CBL-interacting serine/threonine-protein kinase 8 (CIPK8), Arabidopsis thaliana

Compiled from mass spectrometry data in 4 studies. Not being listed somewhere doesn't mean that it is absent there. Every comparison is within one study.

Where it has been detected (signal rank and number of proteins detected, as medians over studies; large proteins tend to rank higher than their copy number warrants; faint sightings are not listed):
  root: no. 3300 of 4800 (1 study)
  whole plant: no. 6500 of 10000 (1 study)

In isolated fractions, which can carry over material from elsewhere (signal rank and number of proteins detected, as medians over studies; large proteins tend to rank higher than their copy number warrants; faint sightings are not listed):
  cultured cells, clathrin-coated vesicles: no. 580 of 3400 (1 study)

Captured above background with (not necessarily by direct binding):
  streptavidin pull-downs from 7-day-old Arabidopsis thaliana seedlings expressing TurboID-Venus-ROP6 vs streptavidin pull-downs from 7-day-old Arabidopsis thaliana seedlings expressing TurboID-YFP | TurboID-ROP6 pull-down vs TurboID-YFP alone, both mock-treated | 4.6× (n=3)